Mus musculus Acetyl-coenzyme A synthetase, cytoplasmic (Acss2) (entries 1 to 172 of 345)

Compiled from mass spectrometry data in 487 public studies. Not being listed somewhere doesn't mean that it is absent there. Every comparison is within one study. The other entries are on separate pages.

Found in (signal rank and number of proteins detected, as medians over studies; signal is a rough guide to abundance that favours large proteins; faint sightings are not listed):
- CGR8 cells; rank 210 of 6000 (1 study)
- brown adipose tissue; rank 440 of 3800 (12 studies, middle half 340 to 740)
- colon (Mus musculus with Citrobacter rodentium); rank 490 of 4700 (1 study)
- adipose tissue; rank 650 of 6500 (1 study)
- blood basophils; rank 500 of 3700 (1 study)
- spermatocytes; rank 690 of 7000 (1 study)
- round spermatids; rank 740 of 6100 (2 studies, 720 to 750)
- liver; rank 680 of 4800 (90 studies, middle half 510 to 1000)
- subcutaneous white adipose tissue; rank 800 of 6100 (3 studies, 460 to 2000)
- spinal cord stem cell cultures; rank 730 of 4900 (1 study)
- kidney tubules; rank 820 of 6100 (2 studies, 760 to 880)
- cortical astrocytes; rank 860 of 6500 (1 study)
- hippocampal neurons; rank 970 of 7300 (2 studies, 220 to 1700)
- distal colon; rank 920 of 6000 (1 study)
- kidney; rank 900 of 5100 (25 studies, middle half 650 to 1200)
- epididymal white adipose tissue; rank 970 of 5500 (4 studies, 850 to 1000)
- diaphragm; rank 1000 of 6100 (1 study)
- blood myeloid cells; rank 1100 of 6000 (1 study)
- alveolar type 2 cells; rank 920 of 3700 (1 study)
- activated CD4+ T cells; rank 1100 of 4600 (2 studies, 1000 to 1100)
- primary hepatocytes; rank 1200 of 4900 (2 studies, 1000 to 1300)
- intestinal organoids; rank 1200 of 4600 (3 studies, 1100 to 1600)
- thalamus; rank 1600 of 8800 (1 study)
- naive CD4+ T cells; rank 1000 of 3500 (4 studies, 810 to 1200)
- proximal colon; rank 1300 of 5900 (1 study)
- large intestine; rank 1500 of 7300 (1 study)
- subcutaneous adipose tissue; rank 1400 of 6200 (2 studies, 1100 to 1700)
- kidney cortex; rank 760 of 1700 (1 study)
- spleen T cells; rank 1100 of 3300 (1 study)
- primary neurons; rank 1800 of 9200 (1 study)
- cecum; rank 1200 of 4200 (1 study)
- mast cells; rank 1600 of 6600 (1 study)
- dorsal root ganglion; rank 1700 of 7900 (3 studies, 1700 to 2300)
- astrocytes; rank 1600 of 6800 (2 studies, 1600 to 1700)
- naive CD8+ T cells; rank 1400 of 4700 (2 studies, 1300 to 1400)
- colon epithelial cells; rank 1600 of 6800 (3 studies, 1200 to 2000)
- tear fluid; rank 650 of 1100 (1 study)
- γδT17 cells; rank 1600 of 6100 (1 study)
- sciatic nerve; rank 1500 of 5500 (6 studies, 1000 to 1900)
- preCFU-E bone marrow progenitors; rank 1400 of 4400 (1 study)
- sublingual gland; rank 1300 of 3900 (1 study)
- submandibular gland; rank 1300 of 3900 (1 study)
- colon; rank 1300 of 3400 (11 studies, middle half 1200 to 1500)
- neural retina; rank 1700 of 6200 (2 studies, 1500 to 1900)
- ear dermis; rank 960 of 2000 (1 study)
- forebrain excitatory neurons; rank 1500 of 4700 (1 study)
- reticulocytes; rank 990 of 2000 (1 study)
- fetal liver HSPCs; rank 1400 of 3800 (1 study)
- natural killer cells; rank 1500 of 4600 (1 study)
- visceral adipose tissue; rank 1800 of 6300 (2 studies, 840 to 2700)
- preMegE bone marrow progenitors; rank 1500 of 4200 (1 study)
- MH22a cells; rank 1800 of 6300 (1 study)
- testis; rank 1700 of 5500 (8 studies, middle half 1400 to 2000)
- cancer-associated fibroblasts; rank 1700 of 5500 (1 study)
- back skin dermis; rank 980 of 1900 (1 study)
- spermatogonia; rank 1800 of 5900 (2 studies, 1500 to 2000)
- oocytes; rank 1400 of 3700 (3 studies, 1100 to 2200)
- intestinal epithelial cells; rank 2000 of 7300 (1 study)
- jejunum; rank 1900 of 6700 (2 studies, 1600 to 2200)
- muscle-tendon junction; rank 1400 of 3400 (1 study)
- spinal cord; rank 1400 of 3400 (4 studies, 1200 to 1900)
- tendon; rank 1400 of 3600 (1 study)
- hepatocytes; rank 1500 of 3900 (5 studies, 580 to 2300)
- nucleus accumbens; rank 1800 of 5400 (1 study)
- NSC-34 cells; rank 1900 of 6300 (1 study)
- thymus; rank 2200 of 7800 (3 studies, 1400 to 2700)
- CD4+ T cells; rank 1900 of 6100 (9 studies, middle half 1100 to 2900)
- gonadal adipose tissue; rank 2000 of 6400 (1 study)
- Th17 cells; rank 1900 of 6000 (1 study)
- soleus muscle; rank 1800 of 4800 (5 studies, 1100 to 2200)
- skin fibroblasts; rank 1900 of 5400 (1 study)
- retina; rank 1800 of 4800 (7 studies, 830 to 3100)
- brainstem; rank 1500 of 3300 (1 study)
- Paneth cells; rank 1800 of 4600 (1 study)
- forebrain; rank 2300 of 7600 (1 study)
- ileum; rank 2100 of 6100 (1 study)
- corpus callosum; rank 1900 of 5100 (2 studies, 1600 to 2200)
- gastric epithelial cells; rank 1800 of 4400 (1 study)
- intestinal crypts; rank 1700 of 4100 (1 study)
- prefrontal cortex; rank 2000 of 5600 (4 studies, 1500 to 2600)
- lung; rank 2200 of 6300 (15 studies, middle half 1600 to 3100)
- saliva; rank 1400 of 2700 (1 study)
- peripheral nerve; rank 1500 of 2900 (1 study)
- Paneth cells (Mus musculus with Salmonella enterica); rank 1900 of 4600 (1 study)
- cerebellum; rank 2100 of 5700 (8 studies, middle half 1900 to 2200)
- kidney (Mus musculus with Mouse kidney parvovirus); rank 1300 of 2100 (1 study)
- thoracic aorta; rank 2500 of 7900 (1 study)
- brain; rank 2100 of 5800 (31 studies, middle half 1700 to 2700)
- Ba/F3 cells; rank 2000 of 4900 (3 studies, 1500 to 3200)
- intestine; rank 2500 of 7600 (3 studies, 1700 to 4800)
- hippocampal slice culture; rank 1200 of 1800 (1 study)
- cerebral cortex; rank 2300 of 6300 (11 studies, middle half 1800 to 2500)
- urine; rank 1300 of 2000 (1 study)
- spleen; rank 2400 of 7000 (10 studies, middle half 2000 to 2600)
- glomeruli; rank 2900 of 9700 (1 study)
- hypothalamus; rank 2300 of 6200 (6 studies, 1700 to 2500)
- ventral tegmental area; rank 1700 of 3200 (1 study)
- N9 microglia; rank 2400 of 6300 (1 study)
- hippocampus; rank 2100 of 4800 (28 studies, middle half 1900 to 2500)
- ML-1 cells; rank 2500 of 7000 (1 study)
- olfactory bulb; rank 1800 of 3600 (3 studies, 1800 to 2000)
- small intestine; rank 2400 of 6000 (2 studies, 1800 to 3000)
- stomach; rank 2700 of 7700 (3 studies, 2400 to 3800)
- striatum; rank 2400 of 5700 (7 studies, 1500 to 3300)
- small intestine epithelium; rank 2100 of 4200 (2 studies, 1600 to 2500)
- pancreatic cancer cells; rank 2700 of 7100 (1 study)
- pancreatic cancer organoids; rank 2300 of 5100 (1 study)
- T cells; rank 2600 of 6800 (2 studies, 1800 to 3500)
- blood plasma; rank 1600 of 2400 (1 study)
- spinal cord neural stem cells; rank 2400 of 5400 (1 study)
- pancreatic islets; rank 2800 of 7200 (4 studies, 2300 to 3200)
- cortical GFP-negative cells; rank 2300 of 4700 (1 study)
- aorta; rank 2200 of 4400 (3 studies, 1800 to 2400)
- frontal cortex; rank 2400 of 5400 (2 studies, 2200 to 2700)
- cardiomyocytes; rank 2500 of 5800 (2 studies, 1500 to 3600)
- left atrium; rank 2500 of 5500 (1 study)
- muscle; rank 2000 of 3500 (2 studies, 1900 to 2100)
- lymph node T cells; rank 2800 of 7000 (1 study)
- cortical cultures (Mus musculus with Human alphaherpesvirus 1); rank 2200 of 4100 (1 study)
- glomerulus; rank 2200 of 4200 (5 studies, 1700 to 3200)
- lineage-negative bone marrow cells; rank 2200 of 4000 (1 study)
- gonadal white adipocytes; rank 3000 of 7600 (1 study)
- ovary; rank 2700 of 5900 (1 study)
- heart; rank 2400 of 4600 (19 studies, middle half 2200 to 2600)
- bone marrow; rank 3000 of 7600 (2 studies, 2300 to 3800)
- midbrain; rank 2500 of 5100 (1 study)
- right atrium; rank 2600 of 5500 (1 study)
- cortico-hippocampal neurons; rank 2200 of 3800 (1 study)
- preosteoclasts; rank 2600 of 5600 (1 study)
- heart left ventricle; rank 2300 of 4200 (3 studies, 1900 to 2600)
- brain endothelial cells; rank 2600 of 5500 (3 studies, 2500 to 4200)
- kidney glomerulus; rank 3300 of 8800 (1 study)
- neuroblastoma tumor; rank 3200 of 8200 (2 studies, 2800 to 3700)
- hippocampal CA pyramidal cell layer; rank 2200 of 3800 (1 study)
- embryonic cerebral cortex; rank 2900 of 6200 (2 studies, 2600 to 3100)
- activated splenocytes; rank 2600 of 5000 (1 study)
- quadriceps muscle; rank 2600 of 4700 (2 studies, 2100 to 3000)
- reprogrammed hepatocytes; rank 2300 of 3800 (1 study)
- cortical cultures; rank 2500 of 4200 (1 study)
- left ventricle; rank 2700 of 4900 (3 studies, 2500 to 3000)
- skeletal muscle; rank 2400 of 3800 (9 studies, middle half 1800 to 2500)
- embryonic stem cells; rank 3300 of 7200 (7 studies, 940 to 3900)
- neural progenitor cells; rank 2700 of 4600 (2 studies, 1300 to 4000)
- lung neutrophils; rank 2400 of 3800 (1 study)
- cortical neurons (Mus musculus with West Nile virus); rank 2700 of 4800 (1 study)
- microglia; rank 3600 of 8300 (2 studies, 2800 to 4400)
- lung fibroblasts; rank 3300 of 7100 (1 study)
- Hoxb8-derived neutrophils; rank 2500 of 3900 (1 study)
- embryo head; rank 3400 of 7400 (1 study)
- gastrocnemius muscle; rank 2700 of 4700 (2 studies, 2100 to 3300)
- right ventricle; rank 2800 of 5000 (2 studies, 2700 to 3000)
- paw skin; rank 3400 of 6900 (2 studies, 3200 to 3500)
- mini-oocytes; rank 3200 of 6000 (1 study)
- cardiac outflow tract; rank 3200 of 6200 (1 study)
- CD8+ T cells; rank 3400 of 6900 (8 studies, middle half 1400 to 4800)
- dentate gyrus granule cell layer; rank 2500 of 3700 (1 study)
- splenic red pulp macrophages; rank 3300 of 6400 (1 study)
- somites; rank 3600 of 7500 (1 study)
- cortex; rank 3100 of 5400 (2 studies, 2500 to 3700)
- pluripotent stem cells; rank 3600 of 7000 (1 study)
- cytotoxic T cells; rank 3600 of 6800 (3 studies, 3500 to 4100)
- dentate gyrus; rank 3000 of 4700 (1 study)
- anterior presomitic mesoderm; rank 3900 of 7500 (1 study)
- blood progenitor cells; rank 4100 of 8300 (1 study)
- sperm; rank 2900 of 4200 (1 study)
- Neuro-2a cells; rank 3800 of 7200 (2 studies, 2600 to 5100)
- bone marrow-derived macrophages; rank 3600 of 6500 (3 studies, 2800 to 3900)
- posterior presomitic mesoderm; rank 3900 of 7400 (1 study)
- LM3 cells; rank 3500 of 5800 (1 study)
- pancreas; rank 4000 of 7400 (2 studies, 2900 to 5000)
- colon epithelium (Mus musculus with Citrobacter rodentium); rank 3700 of 6300 (1 study)
- LLC cells; rank 3400 of 5500 (1 study)